== FUN14 domain-containing protein 1 (fundc1) in Danio rerio ==

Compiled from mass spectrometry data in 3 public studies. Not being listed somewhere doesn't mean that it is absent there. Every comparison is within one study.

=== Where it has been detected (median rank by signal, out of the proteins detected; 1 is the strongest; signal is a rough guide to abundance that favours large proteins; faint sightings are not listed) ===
  ventricle; no. 1800 of 5000 (1 study)
  atrium; no. 2600 of 5300 (1 study)
  larval trunk; no. 3500 of 5700 (1 study)
  embryo; no. 4300 of 7700 (1 study)